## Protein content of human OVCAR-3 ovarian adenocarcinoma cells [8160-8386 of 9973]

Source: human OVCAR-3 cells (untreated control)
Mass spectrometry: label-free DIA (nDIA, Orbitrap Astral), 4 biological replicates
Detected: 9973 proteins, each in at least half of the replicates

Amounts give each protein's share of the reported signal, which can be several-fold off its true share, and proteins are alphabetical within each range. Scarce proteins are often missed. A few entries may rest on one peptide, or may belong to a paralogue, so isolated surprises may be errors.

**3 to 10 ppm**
Symbol,Protein name
ABTB2,Ankyrin repeat and BTB/POZ domain-containing protein 2
ACVR1,Activin receptor type-1
ACVR2A,Activin receptor type-2A
ADAT1,tRNA-specific adenosine deaminase 1
ADCY9,Adenylate cyclase type 9
AIRIM,AFG2-interacting ribosome maturation factor
ALKBH3,Alpha-ketoglutarate-dependent dioxygenase alkB homolog 3
ALS2CL,ALS2 C-terminal-like protein
AMACR,Alpha-methylacyl-CoA racemase
AMOTL1,Angiomotin-like protein 1
ANKRD61,Ankyrin repeat domain-containing protein 61
AP5B1,AP-5 complex subunit beta-1
AREL1,Apoptosis-resistant E3 ubiquitin protein ligase 1
ARL13B,ADP-ribosylation factor-like protein 13B
ARSK,Arylsulfatase K
ASB15,Ankyrin repeat and SOCS box protein 15
ATF6,Cyclic AMP-dependent transcription factor ATF-6 alpha
ATG14,Beclin 1-associated autophagy-related key regulator
ATP2C2,Calcium-transporting ATPase type 2C member 2
ATP5IF1,"ATPase inhibitor, mitochondrial"
B4GALT4,"Beta-1,4-galactosyltransferase 4"
B4GALT5,"Beta-1,4-galactosyltransferase 5"
BBS1,BBSome complex member BBS1
BBS2,BBSome complex member BBS2
BICRA,BRD4-interacting chromatin-remodeling complex-associated protein
BNC2,Zinc finger protein basonuclin-2
BTBD1,BTB/POZ domain-containing protein 1
C11orf52,Uncharacterized protein C11orf52
C1GALT1,Glycoprotein-N-acetylgalactosamine 3-beta-galactosyltransferase 1
CA1,Carbonic anhydrase 1
CARD8,Caspase recruitment domain-containing protein 8
CASD1,N-acetylneuraminate (7)9-O-acetyltransferase
CCDC28A,Coiled-coil domain-containing protein 28A
CCND1,G1/S-specific cyclin-D1
CDCA4,Cell division cycle-associated protein 4
CDH24,Cadherin-24
CERK,Ceramide kinase
CES2,Cocaine esterase
CLUAP1,Clusterin-associated protein 1
CNKSR2,Connector enhancer of kinase suppressor of ras 2
COQ4,"Ubiquinone biosynthesis protein COQ4 homolog, mitochondrial"
COX14,Cytochrome c oxidase assembly protein COX14
COX18,"Cytochrome c oxidase assembly protein COX18, mitochondrial"
CPZ,Carboxypeptidase Z
CTDSPL,CTD small phosphatase-like protein
DDX60L,Probable ATP-dependent RNA helicase DDX60-like
DEPDC1B,DEP domain-containing protein 1B
DEPDC5,GATOR1 complex protein DEPDC5
DLX5,Homeobox protein DLX-5
DNAJC30,"DnaJ homolog subfamily C member 30, mitochondrial"
DNAL4,Dynein axonemal light chain 4
DNASE1L1,Deoxyribonuclease-1-like 1
DONSON,Protein downstream neighbor of Son
DOT1L,"Histone-lysine N-methyltransferase, H3 lysine-79 specific"
DRAM2,DNA damage-regulated autophagy modulator protein 2
DUSP9,Dual specificity protein phosphatase 9
DYNC2I1,Cytoplasmic dynein 2 intermediate chain 1
EEPD1,Endonuclease/exonuclease/phosphatase family domain-containing protein 1
EFNB1,Ephrin-B1
EFNB3,Ephrin-B3
ELK1,ETS domain-containing protein Elk-1
ENKD1,Enkurin domain-containing protein 1
ENTPD5,Nucleoside diphosphate phosphatase ENTPD5
EPHA3,Ephrin type-A receptor 3
ERICH5,Glutamate-rich protein 5
ESPN,Espin
EVI5L,EVI5-like protein
EXO1,Exonuclease 1
EXT1,Exostosin-1
EZH1,Histone-lysine N-methyltransferase EZH1
FAM174A,Membrane protein FAM174A
FANCL,E3 ubiquitin-protein ligase FANCL
FASTK,Fas-activated serine/threonine kinase
FBXO5,F-box only protein 5
FCHSD1,F-BAR and double SH3 domains protein 1
FES,Tyrosine-protein kinase Fes/Fps
FJX1,Four-jointed box protein 1
FLT1,Vascular endothelial growth factor receptor 1
FOXO3,Forkhead box protein O3
FSD1L,FSD1-like protein
FUNDC1,FUN14 domain-containing protein 1
FZR1,Fizzy-related protein homolog
GCSH,"Glycine cleavage system H protein, mitochondrial"
GNPTAB,N-acetylglucosamine-1-phosphotransferase subunits alpha/beta
GPRC5B,G-protein coupled receptor family C group 5 member B
HAGHL,Hydroxyacylglutathione hydrolase-like protein
HAUS7,HAUS augmin-like complex subunit 7
HECA,Headcase protein homolog
HMOX1,Heme oxygenase 1
HOMEZ,Homeobox and leucine zipper protein Homez
IDNK,Probable gluconokinase
IFT52,Intraflagellar transport protein 52 homolog
IKBKE,Inhibitor of nuclear factor kappa-B kinase subunit epsilon
ING4,Inhibitor of growth protein 4
IQCD,Dynein regulatory complex protein 10
JAG1,Protein jagged-1
KATNBL1,KATNB1-like protein 1
KCTD18,BTB/POZ domain-containing protein KCTD18
KIAA0753,Protein moonraker
KIAA1549L,UPF0606 protein KIAA1549L
KLHDC3,Kelch domain-containing protein 3
KLHL20,Kelch-like protein 20
KLHL26,Kelch-like protein 26
KLHL5,Kelch-like protein 5
LCOR,Ligand-dependent corepressor
LNX2,Ligand of Numb protein X 2
MAF1,Repressor of RNA polymerase III transcription MAF1 homolog
MAP1A,Microtubule-associated protein 1A
MECOM,Histone-lysine N-methyltransferase MECOM
MICA,MHC class I polypeptide-related sequence A
MIEF2,Mitochondrial dynamics protein MID49
MIF4GD,MIF4G domain-containing protein
MIIP,Migration and invasion-inhibitory protein
MINDY4,Probable ubiquitin carboxyl-terminal hydrolase MINDY-4
MLX,Max-like protein X
MMP24,Matrix metalloproteinase-24
MNT,Max-binding protein MNT
MOB3A,MOB kinase activator 3A
MPZL2,Myelin protein zero-like protein 2
MTMR4,"Phosphatidylinositol-3,5-bisphosphate 3-phosphatase MTMR4"
MTURN,Maturin
MZT2A,Mitotic-spindle organizing protein 2A
NDUFC1,"NADH dehydrogenase [ubiquinone] 1 subunit C1, mitochondrial"
NEBL,Nebulette
NEIL2,Endonuclease 8-like 2
NEK3,Serine/threonine-protein kinase Nek3
NEU3,Sialidase-3
NFATC3,"Nuclear factor of activated T-cells, cytoplasmic 3"
NKX2-4,Homeobox protein Nkx-2.4
NOCT,Nocturnin
NSUN7,Putative methyltransferase NSUN7
NTN1,Netrin-1
OLFML2A,Olfactomedin-like protein 2A
ORMDL3,ORM1-like protein 3
OTUD5,OTU domain-containing protein 5
P2RX4,P2X purinoceptor 4
PAK6,Serine/threonine-protein kinase PAK 6
PASK,PAS domain-containing serine/threonine-protein kinase
PDCD7,Programmed cell death protein 7
PDE7A,"High affinity 3',5'-cyclic-AMP phosphodiesterase 7A"
PGAP4,GPI-N-acetylgalactosamine transferase PGAP4
PIGV,"GPI alpha-1,6-mannosyltransferase 2"
PLAGL2,Zinc finger protein PLAGL2
PLAT,Tissue-type plasminogen activator
PLEKHB1,Pleckstrin homology domain-containing family B member 1
PLXNB3,Plexin-B3
PPARD,Peroxisome proliferator-activated receptor delta
PPP2CB,Serine/threonine-protein phosphatase 2A catalytic subunit beta isoform
PRR3,Proline-rich protein 3
PTP4A1,Protein tyrosine phosphatase type IVA 1
RAB11A,Ras-related protein Rab-11A
RAB2B,Ras-related protein Rab-2B
RAB36,Ras-related protein Rab-36
RBM48,RNA-binding protein 48
RC3H2,Roquin-2
RIN2,Ras and Rab interactor 2
RNF167,E3 ubiquitin-protein ligase RNF167
ROR2,Tyrosine-protein kinase transmembrane receptor ROR2
RPGRIP1L,Protein fantom
RSPRY1,RING finger and SPRY domain-containing protein 1
RTN2,Reticulon-2
SDHD,"Succinate dehydrogenase [ubiquinone] cytochrome b small subunit, mitochondrial"
SECISBP2,Selenocysteine insertion sequence-binding protein 2
SEMA3F,Semaphorin-3F
SEMA5B,Semaphorin-5B
SENP6,Sentrin-specific protease 6
SENP7,Sentrin-specific protease 7
SERINC3,Serine incorporator 3
SESN2,Sestrin-2
SESN3,Sestrin-3
SETD6,N-lysine methyltransferase SETD6
SH3BP2,SH3 domain-binding protein 2
SHQ1,Protein SHQ1 homolog
SIDT2,SID1 transmembrane family member 2
SIRPA,Tyrosine-protein phosphatase non-receptor type substrate 1
SLC25A35,Solute carrier family 25 member 35
SLC26A6,Solute carrier family 26 member 6
SLC2A6,"Solute carrier family 2, facilitated glucose transporter member 6"
SLC39A1,Zinc transporter ZIP1
SLC41A3,Solute carrier family 41 member 3
SLC8A1,Sodium/calcium exchanger 1
SLF2,SMC5-SMC6 complex localization factor protein 2
SMYD4,Protein-lysine N-methyltransferase SMYD4
SNRK,SNF-related serine/threonine-protein kinase
SPOCK1,Testican-1
SPRYD3,SPRY domain-containing protein 3
SSH1,Protein phosphatase Slingshot homolog 1
ST6GAL1,"Beta-galactoside alpha-2,6-sialyltransferase 1"
STARD4,StAR-related lipid transfer protein 4
STEAP4,Metalloreductase STEAP4
STOX2,Storkhead-box protein 2
SULF2,Extracellular sulfatase Sulf-2
SYNC,Syncoilin
SYT7,Synaptotagmin-7
TAF13,Transcription initiation factor TFIID subunit 13
TBC1D14,TBC1 domain family member 14
TCEANC2,Transcription elongation factor A N-terminal and central domain-containing protein 2
TEC,Tyrosine-protein kinase Tec
TECPR1,Tectonin beta-propeller repeat-containing protein 1
THAP9,DNA transposase THAP9
TICRR,Treslin
TIGD2,Tigger transposable element-derived protein 2
TLR9,Toll-like receptor 9
TMEM127,Transmembrane protein 127
TMEM147,BOS complex subunit TMEM147
TMEM238,Transmembrane protein 238
TMEM35B,Transmembrane protein 35B
TMEM54,Transmembrane protein 54
TMEM67,Meckelin
TMEM94,Transmembrane protein 94
TNFAIP1,BTB/POZ domain-containing adapter for CUL3-mediated RhoA degradation protein 2
TNKS,Poly [ADP-ribose] polymerase tankyrase-1
TNRC6A,Trinucleotide repeat-containing gene 6A protein
TOX,Thymocyte selection-associated high mobility group box protein TOX
TRDMT1,tRNA (cytosine(38)-C(5))-methyltransferase
TRPC5,Short transient receptor potential channel 5
TSHR,Thyrotropin receptor
TTC12,Tetratricopeptide repeat protein 12
TTLL4,Tubulin monoglutamylase TTLL4
VCPKMT,Protein N-lysine methyltransferase METTL21D
ZBTB17,Zinc finger and BTB domain-containing protein 17
ZBTB7B,Zinc finger and BTB domain-containing protein 7B
ZFP62,Zinc finger protein 62 homolog
ZFYVE21,Zinc finger FYVE domain-containing protein 21
ZNF627,Zinc finger protein 627
ZSCAN18,Zinc finger and SCAN domain-containing protein 18
ZSCAN21,Zinc finger and SCAN domain-containing protein 21